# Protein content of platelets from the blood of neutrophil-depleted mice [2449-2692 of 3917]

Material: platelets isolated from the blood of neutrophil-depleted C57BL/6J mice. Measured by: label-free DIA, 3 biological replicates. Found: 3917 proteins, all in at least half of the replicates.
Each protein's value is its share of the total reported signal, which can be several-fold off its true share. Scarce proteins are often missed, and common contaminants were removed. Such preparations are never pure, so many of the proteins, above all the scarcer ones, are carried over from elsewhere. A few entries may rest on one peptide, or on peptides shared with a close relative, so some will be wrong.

gene_name	accession	protein_name	abundance (ppm)	known_location
Gamt	O35969	Guanidinoacetate N-methyltransferase	22	cell projection and microvillus
App	P12023	Amyloid-beta precursor protein	22	cell membrane and membrane
Spryd4	Q91WK1	SPRY domain-containing protein 4	22	
Nipal3	Q8BGN5	NIPA-like protein 3	22	membrane
Map1s	Q8C052	Microtubule-associated protein 1S	22	nucleus and cytoplasm
Psmg3	Q9CZH3	Proteasome assembly chaperone 3	22	
Gng10	Q9CXP8	Guanine nucleotide-binding protein G(I)/G(S)/G(O) subunit gamma-10	22	cell membrane
Vps13c	Q8BX70	Intermembrane lipid transfer protein VPS13C	22	mitochondrion and lipid droplet
Ppp2cb	P62715	Serine/threonine-protein phosphatase 2A catalytic subunit beta isoform	22	cytoplasm and nucleus
Mrpl18	Q9CQL5	Large ribosomal subunit protein uL18m	22	mitochondrion
Grpel1	Q99LP6	GrpE protein homolog 1, mitochondrial	22	mitochondrion
Bzw2	Q91VK1	eIF5-mimic protein 1	22	cytoplasm
Tcn2	O88968	Transcobalamin-2	22	secreted
Dpm1	O70152	Dolichol-phosphate mannosyltransferase subunit 1	21	endoplasmic reticulum
Babam2	Q8K3W0	BRISC and BRCA1-A complex member 2	21	cytoplasm and nucleus
Commd10	Q8JZY2	COMM domain-containing protein 10	21	cytoplasm and nucleus
Tor1b	Q9ER41	Torsin-1B	21	endoplasmic reticulum and nucleus
Synrg	Q5SV85	Synergin gamma	21	cytoplasm and cytosol
Rwdd1	Q9CQK7	RWD domain-containing protein 1	21	
Dnajc10	Q9DC23	DnaJ homolog subfamily C member 10	21	endoplasmic reticulum
Timm10	P62073	Mitochondrial import inner membrane translocase subunit Tim10	21	mitochondrion
Lztfl1	Q9JHQ5	Leucine zipper transcription factor-like protein 1	21	cytoplasm
Ptbp3	Q8BHD7	Polypyrimidine tract-binding protein 3	21	
Pofut2	Q8VHI3	GDP-fucose protein O-fucosyltransferase 2	21	endoplasmic reticulum and Golgi
Arhgap6	O54834	Rho GTPase-activating protein 6	21	cytoplasm
Emc2	Q9CRD2	ER membrane protein complex subunit 2	21	endoplasmic reticulum
Rmdn1	Q9DCV4	Regulator of microtubule dynamics protein 1	21	cytoplasm and cytoskeleton
Tyw5	A2RSX7	tRNA wybutosine-synthesizing protein 5	21	
Ralgapb	Q8BQZ4	Ral GTPase-activating protein subunit beta	21	
Tbl2	Q9R099	Transducin beta-like protein 2	21	
Atg4b	Q8BGE6	Cysteine protease ATG4B	21	cytoplasm and cytosol
Copg1	Q9QZE5	Coatomer subunit gamma-1	21	cytoplasm and cytosol
Trip4	Q9QXN3	Activating signal cointegrator 1	21	nucleus and cytoplasm
Atp13a1	Q9EPE9	Endoplasmic reticulum transmembrane helix translocase	21	endoplasmic reticulum
Lgals9	O08573	Galectin-9	21	cytoplasm and nucleus
Timm9	Q9WV98	Mitochondrial import inner membrane translocase subunit Tim9	21	mitochondrion
Ddah2	Q99LD8	Putative hydrolase DDAH2	21	cytoplasm and mitochondrion
Tes	P47226	Testin	21	cytoplasm and cell junction
Edc3	Q8K2D3	Enhancer of mRNA-decapping protein 3	21	cytoplasm and p-body
Asrgl1	Q8C0M9	Isoaspartyl peptidase/L-asparaginase	21	cytoplasm
Tbc1d13	Q8R3D1	TBC1 domain family member 13	21	membrane and cytoplasm
Atg2b	Q80XK6	Autophagy-related protein 2 homolog B	21	preautophagosomal structure membrane and lipid droplet
Apob	E9Q414	Apolipoprotein B-100	21	cytoplasm and secreted
Eea1	Q8BL66	Early endosome antigen 1	21	cytoplasm and early endosome membrane
Birc6	O88738	Dual E2 ubiquitin-conjugating enzyme/E3 ubiquitin-protein ligase BIRC6	20	Golgi and endosome
Arhgef17	Q80U35	Rho guanine nucleotide exchange factor 17	20	
Zfand2b	Q91X58	AN1-type zinc finger protein 2B	20	endoplasmic reticulum
Slc2a1	P17809	Solute carrier family 2, facilitated glucose transporter member 1	20	cell membrane and photoreceptor inner segment
Ankrd28	Q505D1	Serine/threonine-protein phosphatase 6 regulatory ankyrin repeat subunit A	20	nucleus and nucleoplasm
Gga1	Q8R0H9	ADP-ribosylation factor-binding protein GGA1	20	Golgi and endosome membrane
Vps33a	Q9D2N9	Vacuolar protein sorting-associated protein 33A	20	cytoplasmic vesicle and late endosome membrane
Cdc42bpa	Q3UU96	Serine/threonine-protein kinase MRCK alpha	20	cytoplasm and cell projection
Ndufaf2	Q59J78	NADH dehydrogenase [ubiquinone] 1 alpha subcomplex assembly factor 2	20	mitochondrion
Apmap	Q9D7N9	Adipocyte plasma membrane-associated protein	20	membrane
Ptpre	P49446	Receptor-type tyrosine-protein phosphatase epsilon	20	cell membrane and cytoplasm
Csnk2a2	O54833	Casein kinase II subunit alpha'	20	nucleus and cytoplasm
Lima1	Q9ERG0	LIM domain and actin-binding protein 1	20	cytoplasm and cell junction
Pigs	Q6PD26	GPI-anchor transamidase component PIGS	20	endoplasmic reticulum
Mrpl43	Q99N89	Large ribosomal subunit protein mL43	20	mitochondrion
Ankrd27	Q3UMR0	Ankyrin repeat domain-containing protein 27	20	early endosome and late endosome
Elovl7	Q9D2Y9	Very long chain fatty acid elongase 7	20	endoplasmic reticulum
Vps11	Q91W86	Vacuolar protein sorting-associated protein 11 homolog	20	late endosome membrane and lysosome
Slc25a46	Q9CQS4	Mitochondrial outer membrane protein SLC25A46	20	mitochondrion
Pin4	Q9CWW6	Peptidyl-prolyl cis-trans isomerase NIMA-interacting 4	20	nucleus and nucleolus
Mrps22	Q9CXW2	Small ribosomal subunit protein mS22	20	mitochondrion
Igkv6-17	P01633	Immunoglobulin kappa chain variable 6-17	20	
Trmt112	Q9DCG9	Multifunctional methyltransferase subunit TRM112-like protein	20	nucleus and nucleoplasm
Trappc11	B2RXC1	Trafficking protein particle complex subunit 11	20	Golgi
Gclc	P97494	Glutamate--cysteine ligase catalytic subunit	20	
Cd38	P56528	ADP-ribosyl cyclase/cyclic ADP-ribose hydrolase 1	20	membrane
Pfkfb2	P70265	6-phosphofructo-2-kinase/fructose-2,6-bisphosphatase 2	20	
Cryz	P47199	Quinone oxidoreductase	20	cytoplasm
Srprb	P47758	Signal recognition particle receptor subunit beta	20	endoplasmic reticulum
Dennd2c	Q6P9P8	DENN domain-containing protein 2C	20	
Maea	Q4VC33	E3 ubiquitin-protein transferase MAEA	20	cytoplasm and nucleus
Irgm1	Q60766	Immunity-related GTPase family M protein 1	20	Golgi and cell membrane
Pkn2	Q8BWW9	Serine/threonine-protein kinase N2	20	cytoplasm and nucleus
Micall1	Q8BGT6	MICAL-like protein 1	20	recycling endosome membrane and late endosome membrane
Lrch4	Q921G6	Leucine-rich repeat and calponin homology domain-containing protein 4	20	cell membrane
Cog5	Q8C0L8	Conserved oligomeric Golgi complex subunit 5	20	cytoplasm and cytosol
Nudcd2	Q9CQ48	NudC domain-containing protein 2	20	chromosome and centromere
Slc16a10	Q3U9N9	Monocarboxylate transporter 10	20	cell membrane and basolateral cell membrane
Glmp	Q9JHJ3	Glycosylated lysosomal membrane protein	19	lysosome
Galt	Q03249	Galactose-1-phosphate uridylyltransferase	19	
Myo1e	E9Q634	Unconventional myosin-Ie	19	cytoplasm and cell junction
Lrpap1	P55302	Alpha-2-macroglobulin receptor-associated protein	19	rough endoplasmic reticulum lumen and endoplasmic reticulum
Ankrd44	B2RXR6	Serine/threonine-protein phosphatase 6 regulatory ankyrin repeat subunit B	19	
Ldlrap1	Q8C142	Low density lipoprotein receptor adapter protein 1	19	cytoplasm
Parp4	E9PYK3	Protein mono-ADP-ribosyltransferase PARP4	19	cytoplasm and nucleus
Slc18a2	Q8BRU6	Synaptic vesicular amine transporter	19	cytoplasmic vesicle and secretory vesicle
Scyl1	Q9EQC5	N-terminal kinase-like protein	19	cytoplasm and cytoskeleton
Slc25a13	Q9QXX4	Electrogenic aspartate/glutamate antiporter SLC25A13, mitochondrial	19	mitochondrion
Mtss2	Q6P9S0	Protein MTSS 2	19	cytoplasm and cell projection
Fabp4	P04117	Fatty acid-binding protein, adipocyte	19	cytoplasm and nucleus
Eml3	Q8VC03	Echinoderm microtubule-associated protein-like 3	19	cytoplasm and cytoskeleton
Sdf2	Q9DCT5	Stromal cell-derived factor 2	19	secreted
Trappc2l	Q9JME7	Trafficking protein particle complex subunit 2-like protein	19	cytoplasm and perinuclear region
Reps1	O54916	RalBP1-associated Eps domain-containing protein 1	19	membrane and clathrin-coated pit
Pi4k2a	Q2TBE6	Phosphatidylinositol 4-kinase type 2-alpha	19	Golgi and membrane raft
Atg2a	Q6P4T0	Autophagy-related protein 2 homolog A	19	preautophagosomal structure membrane and lipid droplet
Cops3	O88543	COP9 signalosome complex subunit 3	19	cytoplasm and nucleus
Rps27/Rps27l	Q6ZWU9	Small ribosomal subunit protein eS27	19	cytoplasm and nucleus
Rhob	P62746	Rho-related GTP-binding protein RhoB	19	late endosome membrane and cell membrane
Mrps34	Q9JIK9	Small ribosomal subunit protein mS34	19	mitochondrion
Tbce	Q8CIV8	Tubulin-specific chaperone E	19	cytoplasm and cytoskeleton
Lxn	P70202	Latexin	19	cytoplasm
Akap5	D3YVF0	A-kinase anchor protein 5	19	postsynaptic recycling endosome membrane and cell projection
Apof	Q91V80	Apolipoprotein F	19	secreted
Abl2	Q4JIM5	Tyrosine-protein kinase ABL2	19	cytoplasm and cytoskeleton
Stoml2	Q99JB2	Stomatin-like protein 2, mitochondrial	19	cell membrane and mitochondrion
Rps7	P62082	Small ribosomal subunit protein eS7	19	cytoplasm and cytoskeleton
Dnajc2	P54103	DnaJ homolog subfamily C member 2	19	nucleus and cytoplasm
Oas1a	P11928	2'-5'-oligoadenylate synthase 1A	19	cytoplasm and mitochondrion
Ago2	Q8CJG0	Protein argonaute-2	19	cytoplasm and p-body
Eml4	Q3UMY5	Echinoderm microtubule-associated protein-like 4	19	cytoplasm and cytoskeleton
Pxn	Q8VI36	Paxillin	19	cytoplasm and cytoskeleton
Dennd4b	Q3U1Y4	DENN domain-containing protein 4B	19	Golgi
Nup155	Q99P88	Nuclear pore complex protein Nup155	19	nucleus and nuclear pore complex
Cnot1	Q6ZQ08	CCR4-NOT transcription complex subunit 1	19	cytoplasm and p-body
Slc25a35	Q5SWT3	Solute carrier family 25 member 35	19	mitochondrion
Gng12	Q9DAS9	Guanine nucleotide-binding protein G(I)/G(S)/G(O) subunit gamma-12	19	cell membrane
Rps14	P62264	Small ribosomal subunit protein uS11	19	cytoplasm and nucleus
Rpl7	P14148	Large ribosomal subunit protein uL30	19	cytoplasm
Rmnd5a	Q80YQ8	E3 ubiquitin-protein ligase RMND5A	19	nucleus and nucleoplasm
Exoc1	Q8R3S6	Exocyst complex component 1	19	midbody and midbody ring
Trim47	Q8C0E3	E3 ubiquitin-protein ligase TRIM47	19	cytoplasm and nucleus
Emc6	Q9CQW0	ER membrane protein complex subunit 6	19	endoplasmic reticulum
C1s1	Q8CG14	Complement C1s-1 subcomponent	19	secreted and cell surface
Rabl6	Q5U3K5	Rab-like protein 6	19	nucleus and cytoplasm
Stam2	O88811	Signal transducing adapter molecule 2	19	cytoplasm and early endosome membrane
Tiprl	Q8BH58	TIP41-like protein	19	cytoplasm
Ppil3	Q9D6L8	Peptidyl-prolyl cis-trans isomerase-like 3	19	
Nap1l1	P28656	Nucleosome assembly protein 1-like 1	19	nucleus and cytoplasm
Rpl23a	P62751	Large ribosomal subunit protein uL23	19	cytoplasm and nucleus
Fbxo22	Q78JE5	F-box only protein 22	19	cytoplasm and myofibril
Dhrs1	Q99L04	Dehydrogenase/reductase SDR family member 1	19	endoplasmic reticulum
C1qtnf3	Q9ES30	Complement C1q tumor necrosis factor-related protein 3	19	secreted
Ptprc	P06800	Receptor-type tyrosine-protein phosphatase C	19	cell membrane and membrane raft
Rabgap1	A2AWA9	Rab GTPase-activating protein 1	19	cytoplasm and cytosol
Hspa1l	P16627	Heat shock 70 kDa protein 1-like	19	
Naa35	Q6PHQ8	N-alpha-acetyltransferase 35, NatC auxiliary subunit	19	cytoplasm
Ggt5	Q9Z2A9	Glutathione hydrolase 5 proenzyme	19	membrane
Dtd2	Q8BHA3	D-aminoacyl-tRNA deacylase 2	18	cytoplasm
Scn1a/Scn3a/Scn2a/…	A2APX8	Sodium channel protein type 1 subunit alpha	18	cell membrane
Trpv2	Q9WTR1	Transient receptor potential cation channel subfamily V member 2	18	cell membrane and cytoplasm
Mov10	P23249	Putative helicase MOV-10	18	cytoplasm and p-body
Stard10	Q9JMD3	START domain-containing protein 10	18	cell projection and cilium
Srp54	P14576	Signal recognition particle subunit SRP54	18	nucleus and cytoplasm
Fam136a	Q9CR98	Protein FAM136A	18	
Tnpo3	Q6P2B1	Transportin-3	18	nucleus and cytoplasm
Itm2b	O89051	Integral membrane protein 2B	18	Golgi and cell membrane
Fcho2	Q3UQN2	F-BAR domain only protein 2	18	membrane and clathrin-coated pit
Htt	P42859	Huntingtin	18	cytoplasm and nucleus
Guk1	Q64520	Guanylate kinase	18	photoreceptor inner segment and cytoplasm
Inpp4a	Q9EPW0	Inositol polyphosphate-4-phosphatase type I A	18	early endosome membrane and recycling endosome membrane
Lrrk1	Q3UHC2	Leucine-rich repeat serine/threonine-protein kinase 1	18	cytoplasm and cell membrane
Zpr1	Q62384	Zinc finger protein ZPR1	18	nucleus and cytoplasm
Pdpk1	Q9Z2A0	3-phosphoinositide-dependent protein kinase 1	18	cytoplasm and nucleus
Vps41	Q5KU39	Vacuolar protein sorting-associated protein 41 homolog	18	endosome membrane and late endosome membrane
Tyk2	Q9R117	Non-receptor tyrosine-protein kinase TYK2	18	
Galnt4	O08832	Polypeptide N-acetylgalactosaminyltransferase 4	18	Golgi
Tmtc3	Q8BRH0	Protein O-mannosyl-transferase TMTC3	18	membrane and endoplasmic reticulum
Dars2	Q8BIP0	Aspartate--tRNA ligase, mitochondrial	18	mitochondrion
Commd4	Q9CQ02	COMM domain-containing protein 4	18	cytoplasm and nucleus
Ddhd2	Q80Y98	Triacylglycerol hydrolase DDHD2	18	cytoplasm and cytosol
Nav1	Q8CH77	Neuron navigator 1	18	cytoplasm and cytoskeleton
Aida	Q8C4Q6	Axin interactor, dorsalization-associated protein	18	
Ndufa9	Q9DC69	NADH dehydrogenase [ubiquinone] 1 alpha subcomplex subunit 9, mitochondrial	18	mitochondrion
Dock11	A2AF47	Dedicator of cytokinesis protein 11	18	
Tmem163	Q8C996	Transmembrane protein 163	18	cytoplasmic vesicle and secretory vesicle
Pelo	Q80X73	Protein pelota homolog	18	cytoplasm
Ptpn18	Q61152	Tyrosine-protein phosphatase non-receptor type 18	18	nucleus and cytoplasm
Inpp5f	Q8CDA1	Phosphatidylinositide phosphatase SAC2	18	membrane and clathrin-coated pit
Csnk1g1	Q8BTH8	Casein kinase I isoform gamma-1	18	cytoplasm
Echs1	Q8BH95	Enoyl-CoA hydratase, mitochondrial	18	mitochondrion
Map2k4	P47809	Dual specificity mitogen-activated protein kinase kinase 4	18	cytoplasm and nucleus
Mtx1	P47802	Metaxin-1	18	mitochondrion
Plxnb2	B2RXS4	Plexin-B2	18	cell membrane
Crat	P47934	Carnitine O-acetyltransferase	18	endoplasmic reticulum and peroxisome
Srpra	Q9DBG7	Signal recognition particle receptor subunit alpha	18	endoplasmic reticulum
Mbl1	P39039	Mannose-binding protein A	18	secreted
Becn1	O88597	Beclin-1	18	cytoplasm and Golgi
Lamc1	P02468	Laminin subunit gamma-1	18	secreted and extracellular space
Sppl2a	Q9JJF9	Signal peptide peptidase-like 2A	18	late endosome membrane and lysosome
Zbtb8os	Q505B7	Protein archease	18	
Ppp1r9b	Q6R891	Neurabin-2	17	cytoplasm and cytoskeleton
Slc16a1	P53986	Monocarboxylate transporter 1	17	cell membrane and basolateral cell membrane
Eefsec	Q9JHW4	Selenocysteine-specific elongation factor	17	cytoplasm and nucleus
Vps35l	Q8BWQ6	VPS35 endosomal protein-sorting factor-like	17	membrane and endosome
Rpl6	P47911	Large ribosomal subunit protein eL6	17	cytoplasm and cytosol
Q9CRW3	Q9CRW3	UPF0538 protein C2orf76 homolog	17	
Lhpp	Q9D7I5	Phospholysine phosphohistidine inorganic pyrophosphate phosphatase	17	cytoplasm and nucleus
Stk10	O55098	Serine/threonine-protein kinase 10	17	cell membrane
Wdr77	Q99J09	Methylosome protein WDR77	17	nucleus and cytoplasm
Dhrs11	Q3U0B3	Dehydrogenase/reductase SDR family member 11	17	secreted
Apoc2	Q05020	Apolipoprotein C-II	17	secreted
Chchd2	Q9D1L0	Coiled-coil-helix-coiled-coil-helix domain-containing protein 2	17	nucleus and mitochondrion
Cul4a	Q3TCH7	Cullin-4A	17	
Cyria	Q8BHZ0	CYFIP-related Rac1 interactor A	17	membrane
Hypk	Q9CR41	Huntingtin-interacting protein K	17	nucleus and cytoplasm
Dock7	Q8R1A4	Dedicator of cytokinesis protein 7	17	cell projection and axon
Itfg1	Q99KW9	T-cell immunomodulatory protein	17	secreted and membrane
Hacd2	Q9D3B1	Very-long-chain (3R)-3-hydroxyacyl-CoA dehydratase 2	17	endoplasmic reticulum
Agfg1	Q8K2K6	Arf-GAP domain and FG repeat-containing protein 1	17	nucleus and cytoplasmic vesicle
Hnrnpab	Q99020	Heterogeneous nuclear ribonucleoprotein A/B	17	nucleus and cytoplasm
Bag3	Q9JLV1	BAG family molecular chaperone regulator 3	17	nucleus and cytoplasm
Timm10b	Q9WV96	Mitochondrial import inner membrane translocase subunit Tim10 B	17	mitochondrion
Trim12a	Q99PQ1	Tripartite motif-containing protein 12A	17	cytoplasm
Sugt1	Q9CX34	Protein SGT1 homolog	17	cytoplasm and nucleus
Wdr45b	Q9CR39	WD repeat domain phosphoinositide-interacting protein 3	17	preautophagosomal structure and lysosome
Ccdc51	Q3URS9	Mitochondrial potassium channel	17	mitochondrion
Cda	P56389	Cytidine deaminase	17	
Gpcpd1	Q8C0L9	Glycerophosphocholine phosphodiesterase GPCPD1	17	cytoplasm and cytosol
Bpgm	P15327	Bisphosphoglycerate mutase	17	
Bgn	P28653	Biglycan	17	secreted and extracellular space
Mix23	Q8R3Q6	Protein MIX23	17	
Fbxl20	Q9CZV8	F-box/LRR-repeat protein 20	17	cytoplasm
Scrib	Q80U72	Protein scribble homolog	17	cell membrane and cell junction
Flot1	O08917	Flotillin-1	17	cell membrane and endosome
Add2	Q9QYB8	Beta-adducin	17	cytoplasm and cytoskeleton
Pafah2	Q8VDG7	Platelet-activating factor acetylhydrolase 2, cytoplasmic	17	cytoplasm and membrane
Clasp2	Q8BRT1	CLIP-associating protein 2	17	cytoplasm and cytoskeleton
Lifr	P42703	Leukemia inhibitory factor receptor	17	cell membrane and secreted
Fes	P16879	Tyrosine-protein kinase Fes/Fps	17	cytoplasm and cytosol
Gnai3	Q9DC51	Guanine nucleotide-binding protein G(i) subunit alpha-3	17	cytoplasm and cell membrane
Eif2b2	Q99LD9	Translation initiation factor eIF2B subunit beta	17	cytoplasm and cytosol
Atxn10	P28658	Ataxin-10	17	cytoplasm and perinuclear region
Meak7	Q8K0P3	MTOR-associated protein MEAK7	17	membrane and cytoplasm
Adprs	Q8CG72	ADP-ribosylhydrolase ARH3	17	nucleus and cytoplasm
Pip4k2b	Q80XI4	Phosphatidylinositol 5-phosphate 4-kinase type-2 beta	17	endoplasmic reticulum and cell membrane
Aamdc	Q8R0P4	Mth938 domain-containing protein	17	cytoplasm
Pglyrp1	O88593	Peptidoglycan recognition protein 1	17	cytoplasm and secreted
Acyp1	P56376	Acylphosphatase-1	16	
Gstz1	Q9WVL0	Maleylacetoacetate isomerase	16	cytoplasm
Aagab	Q8R2R3	Alpha- and gamma-adaptin-binding protein p34	16	cytoplasm and cytosol
Hnrnph2	P70333	Heterogeneous nuclear ribonucleoprotein H2	16	nucleus and nucleoplasm
Inpp5b	Q8K337	Type II inositol 1,4,5-trisphosphate 5-phosphatase	16	cytoplasm and cytosol
Pbdc1	Q9D0B6	Protein PBDC1	16	
Mmgt1	Q8K273	ER membrane protein complex subunit 5	16	endoplasmic reticulum and Golgi
Tax1bp3	Q9DBG9	Tax1-binding protein 3	16	cytoplasm and nucleus
Eif4ebp2	P70445	Eukaryotic translation initiation factor 4E-binding protein 2	16	cytoplasm and nucleus
Arfgef1	G3X9K3	Brefeldin A-inhibited guanine nucleotide-exchange protein 1	16	cytoplasm and perinuclear region
Stx8	O88983	Syntaxin-8	16	membrane
Abhd12	Q99LR1	Lysophosphatidylserine lipase ABHD12	16	endoplasmic reticulum and mitochondrion